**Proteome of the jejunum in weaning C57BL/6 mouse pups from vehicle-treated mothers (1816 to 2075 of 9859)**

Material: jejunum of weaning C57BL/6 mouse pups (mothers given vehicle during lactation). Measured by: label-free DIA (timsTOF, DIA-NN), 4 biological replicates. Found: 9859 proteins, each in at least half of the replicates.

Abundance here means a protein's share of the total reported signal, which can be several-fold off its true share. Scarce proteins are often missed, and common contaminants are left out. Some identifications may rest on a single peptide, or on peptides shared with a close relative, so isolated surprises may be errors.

| Rank | Gene | Name | Amount (ppm) | Seen in |
| --- | --- | --- | --- | --- |
| 1816 | Zbp1 | Z-DNA-binding protein 1 | 97 | 4/4 |
| 1817 | Arhgef16 | Rho guanine nucleotide exchange factor 16 | 97 | 4/4 |
| 1818 | Slc4a1 | Band 3 anion transport protein | 97 | 4/4 |
| 1819 | Cops4 | COP9 signalosome complex subunit 4 | 97 | 4/4 |
| 1820 | RTRAF | RNA transcription, translation and transport factor protein | 97 | 4/4 |
| 1821 | Timm9 | Mitochondrial import inner membrane translocase subunit Tim9 | 96 | 4/4 |
| 1822 | Idi1 | Isopentenyl-diphosphate Delta-isomerase 1 | 96 | 4/4 |
| 1823 | Pzp | Pregnancy zone protein | 96 | 4/4 |
| 1824 | Nipsnap3b | Protein NipSnap homolog 3B | 96 | 4/4 |
| 1825 | Pef1 | Peflin | 96 | 4/4 |
| 1826 | Opa1 | Dynamin-like GTPase OPA1, mitochondrial | 96 | 4/4 |
| 1827 | Lactb2 | Endoribonuclease LACTB2 | 96 | 4/4 |
| 1828 | Stk39 | STE20/SPS1-related proline-alanine-rich protein kinase | 96 | 4/4 |
| 1829 | Galnt1 | Polypeptide N-acetylgalactosaminyltransferase 1 | 96 | 4/4 |
| 1830 | Hrg | Histidine-rich glycoprotein | 96 | 4/4 |
| 1831 | Xrn2 | 5'-3' exoribonuclease 2 | 96 | 4/4 |
| 1832 | Ace | Angiotensin-converting enzyme | 96 | 4/4 |
| 1833 | Ecpas | Proteasome adapter and scaffold protein ECM29 | 95 | 4/4 |
| 1834 | Ncstn | Nicastrin | 95 | 4/4 |
| 1835 | Slc16a1 | Monocarboxylate transporter 1 | 95 | 4/4 |
| 1836 | Cd36 | Platelet glycoprotein 4 | 95 | 4/4 |
| 1837 | Bag1 | BAG family molecular chaperone regulator 1 | 95 | 4/4 |
| 1838 | Rpa2 | Replication protein A 32 kDa subunit | 95 | 4/4 |
| 1839 | Chmp1a | Charged multivesicular body protein 1a | 95 | 4/4 |
| 1840 | Mpc1 | Mitochondrial pyruvate carrier 1 | 95 | 4/4 |
| 1841 | Safb2 | Scaffold attachment factor B2 | 95 | 4/4 |
| 1842 | Acsf2 | Medium-chain acyl-CoA ligase ACSF2, mitochondrial | 95 | 4/4 |
| 1843 | Pmpca | Mitochondrial-processing peptidase subunit alpha | 95 | 4/4 |
| 1844 | Coq9 | Ubiquinone biosynthesis protein COQ9, mitochondrial | 95 | 4/4 |
| 1845 | Lrrc40 | Leucine-rich repeat-containing protein 40 | 95 | 4/4 |
| 1846 | Rpa3 | Replication protein A 14 kDa subunit | 94 | 4/4 |
| 1847 | Mrps28 | Small ribosomal subunit protein bS1m | 94 | 4/4 |
| 1848 | Ccdc25 | Coiled-coil domain-containing protein 25 | 94 | 4/4 |
| 1849 | Mri1 | Methylthioribose-1-phosphate isomerase | 94 | 4/4 |
| 1850 | Apmap | Adipocyte plasma membrane-associated protein | 94 | 4/4 |
| 1851 | Fahd1 | Oxaloacetate tautomerase FAHD1, mitochondrial | 94 | 4/4 |
| 1852 | Mprip | Myosin phosphatase Rho-interacting protein | 94 | 4/4 |
| 1853 | Itgb2 | Integrin beta-2 | 94 | 4/4 |
| 1854 | Ist1 | IST1 homolog | 94 | 4/4 |
| 1855 | Dglucy | D-glutamate cyclase, mitochondrial | 94 | 4/4 |
| 1856 | Fmo2 | Dimethylaniline monooxygenase [N-oxide-forming] 2 | 94 | 4/4 |
| 1857 | Dnmt1 | DNA (cytosine-5)-methyltransferase 1 | 94 | 4/4 |
| 1858 | Srsf11 | Serine and arginine-rich splicing factor 11 | 94 | 4/4 |
| 1859 | Nipsnap2 | Protein NipSnap homolog 2 | 94 | 4/4 |
| 1860 | Ppp3ca | Protein phosphatase 3 catalytic subunit alpha | 94 | 4/4 |
| 1861 | Cars1 | Cysteine--tRNA ligase, cytoplasmic | 94 | 4/4 |
| 1862 | Dido1 | Death-inducer obliterator 1 | 94 | 4/4 |
| 1863 | Ptpn11 | Tyrosine-protein phosphatase non-receptor type 11 | 94 | 4/4 |
| 1864 | Kdm1a | Lysine-specific histone demethylase 1A | 94 | 4/4 |
| 1865 | Adam10 | Disintegrin and metalloproteinase domain-containing protein 10 | 93 | 4/4 |
| 1866 | Tmco1 | Calcium load-activated calcium channel | 93 | 4/4 |
| 1867 | Luc7l3 | Luc7-like protein 3 | 93 | 4/4 |
| 1868 | Mrpl4 | Large ribosomal subunit protein uL4m | 93 | 4/4 |
| 1869 | Col12a1 | Collagen alpha-1(XII) chain | 93 | 4/4 |
| 1870 | Fam234a | Protein FAM234A | 93 | 4/4 |
| 1871 | Lama2 | Laminin subunit alpha-2 | 93 | 4/4 |
| 1872 | Aldh5a1 | Succinate-semialdehyde dehydrogenase, mitochondrial | 93 | 4/4 |
| 1873 | Usp7 | Ubiquitin carboxyl-terminal hydrolase 7 | 92 | 4/4 |
| 1874 | Numa1 | Nuclear mitotic apparatus protein 1 | 92 | 4/4 |
| 1875 | Pold1 | DNA polymerase delta catalytic subunit | 92 | 4/4 |
| 1876 | Plpbp | Pyridoxal phosphate homeostasis protein | 92 | 4/4 |
| 1877 | Cops5 | COP9 signalosome complex subunit 5 | 92 | 4/4 |
| 1878 | Susd2 | Sushi domain-containing protein 2 | 92 | 4/4 |
| 1879 | Bri3bp | BRI3-binding protein | 92 | 4/4 |
| 1880 | Sephs1 | Selenide, water dikinase 1 | 92 | 4/4 |
| 1881 | Ddx42 | ATP-dependent RNA helicase DDX42 | 92 | 4/4 |
| 1882 | Memo1 | Protein MEMO1 | 92 | 4/4 |
| 1883 | Nagk | N-acetyl-D-glucosamine kinase | 92 | 4/4 |
| 1884 | Sbds | Ribosome maturation protein SBDS | 92 | 4/4 |
| 1885 | Cd200 | OX-2 membrane glycoprotein | 92 | 4/4 |
| 1886 | Fubp3 | Far upstream element (FUSE) binding protein 3 | 92 | 4/4 |
| 1887 | Dtymk | Thymidylate kinase | 92 | 4/4 |
| 1888 | Ivns1abp | Influenza virus NS1A-binding protein homolog | 92 | 4/4 |
| 1889 | Coa3 | Cytochrome c oxidase assembly factor 3 homolog, mitochondrial | 92 | 4/4 |
| 1890 | Snrpc | U1 small nuclear ribonucleoprotein C | 92 | 4/4 |
| 1891 | Mrpl58 | Large ribosomal subunit protein mL62 | 92 | 4/4 |
| 1892 | Lamb2 | Laminin subunit beta-2 | 92 | 4/4 |
| 1893 | Ndufaf6 | NADH dehydrogenase (ubiquinone) complex I, assembly factor 6 | 92 | 4/4 |
| 1894 | Mrto4 | mRNA turnover protein 4 homolog | 91 | 4/4 |
| 1895 | Rprd1b | Regulation of nuclear pre-mRNA domain-containing protein 1B | 91 | 4/4 |
| 1896 | Hnrnph3 | Heterogeneous nuclear ribonucleoprotein H3 | 91 | 4/4 |
| 1897 | Slc44a1 | Choline transporter-like protein 1 | 91 | 4/4 |
| 1898 | Exosc9 | Exosome complex component RRP45 | 91 | 4/4 |
| 1899 | Prkaa1 | 5'-AMP-activated protein kinase catalytic subunit alpha-1 | 91 | 4/4 |
| 1900 | Nhp2 | H/ACA ribonucleoprotein complex subunit 2 | 91 | 4/4 |
| 1901 | Exoc3 | Exocyst complex component 3 | 91 | 4/4 |
| 1902 | Rock2 | Rho-associated protein kinase 2 | 91 | 4/4 |
| 1903 | Cisd3 | CDGSH iron-sulfur domain-containing protein 3, mitochondrial | 91 | 4/4 |
| 1904 | Sec23ip | SEC23-interacting protein | 91 | 4/4 |
| 1905 | Pigs | GPI-anchor transamidase component PIGS | 91 | 4/4 |
| 1906 | Cpped1 | Serine/threonine-protein phosphatase CPPED1 | 91 | 4/4 |
| 1907 | Arfgap3 | ADP-ribosylation factor GTPase-activating protein 3 | 91 | 4/4 |
| 1908 | Hmox2 | Heme oxygenase 2 | 91 | 4/4 |
| 1909 | Pabpc4 | Polyadenylate-binding protein | 90 | 4/4 |
| 1910 | Prkaca | cAMP-dependent protein kinase catalytic subunit alpha | 90 | 4/4 |
| 1911 | Lcmt1 | Leucine carboxyl methyltransferase 1 | 90 | 4/4 |
| 1912 | Clpx | ATP-dependent clpX-like chaperone, mitochondrial | 90 | 4/4 |
| 1913 | Psat1 | Phosphoserine aminotransferase | 90 | 4/4 |
| 1914 | Actr10 | Actin-related protein 10 | 90 | 4/4 |
| 1915 | Ddah2 | Putative hydrolase DDAH2 | 90 | 4/4 |
| 1916 | Map4 | Microtubule-associated protein 4 | 90 | 4/4 |
| 1917 | Stub1 | E3 ubiquitin-protein ligase CHIP | 90 | 4/4 |
| 1918 | Baz1b | Tyrosine-protein kinase BAZ1B | 90 | 4/4 |
| 1919 | Bzw2 | eIF5-mimic protein 1 | 90 | 4/4 |
| 1920 | Trim23 | E3 ubiquitin-protein ligase TRIM23 | 90 | 3/4 |
| 1921 | Rdh7 | Retinol dehydrogenase 7 | 90 | 4/4 |
| 1922 | Akr1c12 | Aldo-keto reductase a | 90 | 4/4 |
| 1923 | Ero1a | ERO1-like protein alpha | 90 | 4/4 |
| 1924 | Tubb3 | Tubulin beta-3 chain | 90 | 4/4 |
| 1925 | Mmut | Methylmalonyl-CoA mutase, mitochondrial | 90 | 4/4 |
| 1926 | Cela1 | Chymotrypsin-like elastase family member 1 | 89 | 4/4 |
| 1927 | Ppat | Amidophosphoribosyltransferase | 89 | 4/4 |
| 1928 | Pgk2 | Phosphoglycerate kinase 2 | 89 | 4/4 |
| 1929 | Dkc1 | H/ACA ribonucleoprotein complex subunit DKC1 | 89 | 4/4 |
| 1930 | Fblim1 | Filamin-binding LIM protein 1 | 89 | 4/4 |
| 1931 | Ilvbl | 2-hydroxyacyl-CoA lyase 2 | 89 | 4/4 |
| 1932 | Fkbp11 | Peptidyl-prolyl cis-trans isomerase FKBP11 | 89 | 4/4 |
| 1933 | Dnajc11 | DnaJ homolog subfamily C member 11 | 89 | 4/4 |
| 1934 | Ergic1 | Endoplasmic reticulum-Golgi intermediate compartment protein 1 | 89 | 4/4 |
| 1935 | St14 | Suppressor of tumorigenicity 14 protein homolog | 89 | 4/4 |
| 1936 | Clpp | ATP-dependent Clp protease proteolytic subunit, mitochondrial | 89 | 4/4 |
| 1937 | Wbp2 | WW domain-binding protein 2 | 89 | 4/4 |
| 1938 | Smc4 | Structural maintenance of chromosomes protein 4 | 89 | 4/4 |
| 1939 | Nat2 | Arylamine N-acetyltransferase 2 | 89 | 4/4 |
| 1940 | Plbd1 | Phospholipase B-like 1 | 89 | 4/4 |
| 1941 | Adrm1 | Proteasomal ubiquitin receptor ADRM1 | 89 | 4/4 |
| 1942 | Igf2bp3 | Insulin-like growth factor 2 mRNA-binding protein 3 | 89 | 4/4 |
| 1943 | Tyms | Thymidylate synthase | 88 | 4/4 |
| 1944 | Mcts1 | Malignant T-cell-amplified sequence 1 | 88 | 4/4 |
| 1945 | Ncln | BOS complex subunit NCLN | 88 | 4/4 |
| 1946 | Dctn4 | Dynactin subunit 4 | 88 | 4/4 |
| 1947 | Snrpb2 | U2 small nuclear ribonucleoprotein B'' | 88 | 4/4 |
| 1948 | Snx3 | Sorting nexin-3 | 88 | 4/4 |
| 1949 | Bola2 | BolA-like protein 2 | 88 | 4/4 |
| 1950 | Sec14l2 | SEC14-like protein 2 | 88 | 4/4 |
| 1951 | Tap1 | Antigen peptide transporter 1 | 88 | 4/4 |
| 1952 | Clca1 | Calcium-activated chloride channel regulator 1 | 88 | 4/4 |
| 1953 | Ctsh | Pro-cathepsin H | 88 | 4/4 |
| 1954 | Ubr4 | E3 ubiquitin-protein ligase UBR4 | 88 | 4/4 |
| 1955 | Cdk1 | Cyclin-dependent kinase 1 | 88 | 4/4 |
| 1956 | Srrm1 | Serine/arginine repetitive matrix protein 1 | 88 | 4/4 |
| 1957 | Rtn3 | Reticulon-3 | 88 | 4/4 |
| 1958 | Spcs3 | Signal peptidase complex subunit 3 | 88 | 4/4 |
| 1959 | Tbce | Tubulin-specific chaperone E | 88 | 4/4 |
| 1960 | Adsl | Adenylosuccinate lyase | 88 | 4/4 |
| 1961 | Scrn2 | Secernin-2 | 87 | 4/4 |
| 1962 | Hcfc1 | Host cell factor 1 | 87 | 4/4 |
| 1963 | Tsn | Translin | 87 | 4/4 |
| 1964 | Igbp1 | Immunoglobulin-binding protein 1 | 87 | 4/4 |
| 1965 | Dr1 | Protein Dr1 | 87 | 4/4 |
| 1966 | Ppt1 | Palmitoyl-protein thioesterase 1 | 87 | 4/4 |
| 1967 | Tma7 | Translation machinery-associated protein 7 | 87 | 4/4 |
| 1968 | Ndufv3 | NADH dehydrogenase [ubiquinone] flavoprotein 3, mitochondrial | 87 | 4/4 |
| 1969 | Dhrs7b | Dehydrogenase/reductase SDR family member 7B | 87 | 4/4 |
| 1970 | Hnrnpul1 | Heterogeneous nuclear ribonucleoprotein U-like protein 1 | 87 | 4/4 |
| 1971 | Mthfd1l | Monofunctional C1-tetrahydrofolate synthase, mitochondrial | 87 | 4/4 |
| 1972 | Itpr3 | Inositol 1,4,5-trisphosphate-gated calcium channel ITPR3 | 87 | 4/4 |
| 1973 | Abitram | Protein Abitram | 87 | 4/4 |
| 1974 | Sf3b6 | Splicing factor 3B subunit 6 | 87 | 4/4 |
| 1975 | Gnpda1 | Glucosamine-6-phosphate deaminase 1 | 87 | 4/4 |
| 1976 | Slc25a20 | Mitochondrial carnitine/acylcarnitine carrier protein | 87 | 4/4 |
| 1977 | Micos13 | MICOS complex subunit MIC13 | 87 | 4/4 |
| 1978 | Mrps25 | Small ribosomal subunit protein mS25 | 86 | 4/4 |
| 1979 | Usp10 | Ubiquitin carboxyl-terminal hydrolase 10 | 86 | 4/4 |
| 1980 | Lsm12 | Protein LSM12 | 86 | 4/4 |
| 1981 | Usp9x | Ubiquitin carboxyl-terminal hydrolase 9X | 86 | 4/4 |
| 1982 | Ltbp4 | Latent-transforming growth factor beta-binding protein 4 | 86 | 4/4 |
| 1983 | Slc25a22 | Mitochondrial glutamate carrier 1 | 86 | 4/4 |
| 1984 | Rpa1 | Replication protein A 70 kDa DNA-binding subunit | 86 | 4/4 |
| 1985 | Gvin1 | Interferon-induced very large GTPase 1 | 86 | 4/4 |
| 1986 | Acot13 | Acyl-coenzyme A thioesterase 13 | 86 | 4/4 |
| 1987 | Ndrg3 | Protein NDRG3 | 86 | 4/4 |
| 1988 | Hspa14 | Heat shock 70 kDa protein 14 | 86 | 4/4 |
| 1989 | Vrk3 | Serine/threonine-protein kinase VRK3 | 86 | 4/4 |
| 1990 | Vwa8 | von Willebrand factor A domain-containing protein 8 | 86 | 4/4 |
| 1991 | B3gnt3 | N-acetyllactosaminide beta-1,3-N-acetylglucosaminyltransferase 3 | 86 | 4/4 |
| 1992 | Mrpl46 | Large ribosomal subunit protein mL46 | 86 | 4/4 |
| 1993 | Cirbp | Cold-inducible RNA-binding protein | 86 | 4/4 |
| 1994 | Itgav | Integrin alpha-V | 86 | 4/4 |
| 1995 | Qtrt1 | Queuine tRNA-ribosyltransferase catalytic subunit 1 | 86 | 4/4 |
| 1996 | Ndrg2 | Protein NDRG2 | 86 | 4/4 |
| 1997 | Vma21 | Vacuolar ATPase assembly integral membrane protein Vma21 | 86 | 4/4 |
| 1998 | S100g | Protein S100-G | 86 | 4/4 |
| 1999 | Dnajb4 | DnaJ homolog subfamily B member 4 | 86 | 4/4 |
| 2000 | Ptp4a1 | Protein tyrosine phosphatase type IVA 1 | 85 | 4/4 |
| 2001 | Ufc1 | Ubiquitin-fold modifier-conjugating enzyme 1 | 85 | 4/4 |
| 2002 | Rbm25 | RNA-binding protein 25 | 85 | 4/4 |
| 2003 | Reg1 | Lithostathine-1 | 85 | 4/4 |
| 2004 | Fam3d | Protein FAM3D | 85 | 4/4 |
| 2005 | Cldn3 | Claudin-3 | 85 | 4/4 |
| 2006 | Atp2a3 | Sarcoplasmic/endoplasmic reticulum calcium ATPase 3 | 85 | 4/4 |
| 2007 | Dpp3 | Dipeptidyl peptidase 3 | 85 | 4/4 |
| 2008 | Mtrex | Exosome RNA helicase MTR4 | 85 | 4/4 |
| 2009 | Scly | Selenocysteine lyase | 85 | 4/4 |
| 2010 | Ik | Protein Red | 85 | 4/4 |
| 2011 | C3 | Complement C3 | 85 | 4/4 |
| 2012 | Vkorc1 | Vitamin K epoxide reductase complex subunit 1 | 85 | 4/4 |
| 2013 | Lyve1 | Lymphatic vessel endothelial hyaluronic acid receptor 1 | 84 | 4/4 |
| 2014 | Pcca | Propionyl-CoA carboxylase alpha chain, mitochondrial | 84 | 4/4 |
| 2015 | Mrpl2 | Large ribosomal subunit protein uL2m | 84 | 4/4 |
| 2016 | Man2a1 | Alpha-mannosidase 2 | 84 | 4/4 |
| 2017 | Mrps9 | Small ribosomal subunit protein uS9m | 84 | 4/4 |
| 2018 | Smdt1 | Essential MCU regulator, mitochondrial | 84 | 4/4 |
| 2019 | Lgmn | Legumain | 84 | 4/4 |
| 2020 | Lama5 | Laminin subunit alpha-5 | 84 | 4/4 |
| 2021 | Cybc1 | Cytochrome b-245 chaperone 1 | 84 | 4/4 |
| 2022 | Dpep1 | Dipeptidase 1 | 84 | 4/4 |
| 2023 | Coa7 | Cytochrome c oxidase assembly factor 7 | 84 | 4/4 |
| 2024 | Pes1 | Pescadillo homolog | 83 | 4/4 |
| 2025 | Parva | Alpha-parvin | 83 | 4/4 |
| 2026 | Rae1 | mRNA export factor | 83 | 4/4 |
| 2027 | Aamdc | Mth938 domain-containing protein | 83 | 4/4 |
| 2028 | Tbrg4 | FAST kinase domain-containing protein 4 | 83 | 4/4 |
| 2029 | Aldh4a1 | Delta-1-pyrroline-5-carboxylate dehydrogenase, mitochondrial | 83 | 4/4 |
| 2030 | Ilkap | Integrin-linked kinase-associated serine/threonine phosphatase 2C | 83 | 4/4 |
| 2031 | Aacs | Acetoacetyl-CoA synthetase | 83 | 4/4 |
| 2032 | Dnajb1 | DnaJ homolog subfamily B member 1 | 83 | 4/4 |
| 2033 | Coasy | Bifunctional coenzyme A synthase | 83 | 4/4 |
| 2034 | Hk1 | Hexokinase-1 | 83 | 4/4 |
| 2035 | Eny2 | Transcription and mRNA export factor ENY2 | 83 | 4/4 |
| 2036 | Acp2 | Lysosomal acid phosphatase | 83 | 4/4 |
| 2037 | Sae1 | SUMO-activating enzyme subunit 1 | 83 | 4/4 |
| 2038 | Reg3g | Regenerating islet-derived protein 3-gamma | 83 | 4/4 |
| 2039 | Nlrp6 | NACHT, LRR and PYD domains-containing protein 6 | 83 | 4/4 |
| 2040 | Rhpn2 | Rhophilin-2 | 83 | 4/4 |
| 2041 | Cherp | Calcium homeostasis endoplasmic reticulum protein | 83 | 4/4 |
| 2042 | Gmfb | Glia maturation factor beta | 83 | 4/4 |
| 2043 | Arpin | Arpin | 83 | 4/4 |
| 2044 | Apoh | Beta-2-glycoprotein 1 | 83 | 4/4 |
| 2045 | Hint2 | Adenosine 5'-monophosphoramidase HINT2 | 82 | 4/4 |
| 2046 | Acot8 | Acyl-coenzyme A thioesterase 8 | 82 | 4/4 |
| 2047 | Fdx1 | Adrenodoxin, mitochondrial | 82 | 4/4 |
| 2048 | Ociad1 | OCIA domain-containing protein 1 | 82 | 4/4 |
| 2049 | Ndufb1 | NADH dehydrogenase [ubiquinone] 1 beta subcomplex subunit 1 | 82 | 4/4 |
| 2050 | Chchd4 | Mitochondrial intermembrane space import and assembly protein 40 | 82 | 4/4 |
| 2051 | Dpm1 | Dolichol-phosphate mannosyltransferase subunit 1 | 82 | 4/4 |
| 2052 | Cops3 | COP9 signalosome complex subunit 3 | 82 | 4/4 |
| 2053 | Pkp3 | Plakophilin-3 | 82 | 4/4 |
| 2054 | Ndufa3 | NADH dehydrogenase [ubiquinone] 1 alpha subcomplex subunit 3 | 82 | 4/4 |
| 2055 | Sptlc1 | Serine palmitoyltransferase 1 | 82 | 4/4 |
| 2056 | Nudcd2 | NudC domain-containing protein 2 | 82 | 4/4 |
| 2057 | Dag1 | Dystroglycan 1 | 82 | 4/4 |
| 2058 | Gps1 | COP9 signalosome complex subunit 1 | 82 | 4/4 |
| 2059 | Magt1 | Dolichyl-diphosphooligosaccharide--protein glycosyltransferase subunit MAGT1 | 82 | 4/4 |
| 2060 | H6pd | GDH/6PGL endoplasmic bifunctional protein | 82 | 4/4 |
| 2061 | Fam136a | Protein FAM136A | 82 | 4/4 |
| 2062 | Oas3 | 2'-5'-oligoadenylate synthase 3 | 82 | 4/4 |
| 2063 | Gm12250 | Interferon-gamma-inducible GTPase 10 | 82 | 4/4 |
| 2064 | Colgalt1 | Procollagen galactosyltransferase 1 | 82 | 4/4 |
| 2065 | Bola1 | BolA-like protein 1 | 82 | 4/4 |
| 2066 | Asah2 | Neutral ceramidase | 82 | 4/4 |
| 2067 | Iigp1 | Interferon-inducible GTPase 1 | 82 | 4/4 |
| 2068 | Nup98 | Nuclear pore complex protein Nup98-Nup96 | 82 | 4/4 |
| 2069 | Lims2 | LIM and senescent cell antigen-like-containing domain protein 2 | 82 | 4/4 |
| 2070 | Prpf6 | Pre-mRNA-processing factor 6 | 82 | 4/4 |
| 2071 | Hgs | Hepatocyte growth factor-regulated tyrosine kinase substrate | 82 | 4/4 |
| 2072 | Smc2 | Structural maintenance of chromosomes protein 2 | 82 | 4/4 |
| 2073 | Carmil1 | F-actin-uncapping protein LRRC16A | 81 | 4/4 |
| 2074 | Usp47 | Ubiquitin carboxyl-terminal hydrolase 47 | 81 | 4/4 |
| 2075 | Gosr2 | Golgi SNAP receptor complex member 2 | 81 | 4/4 |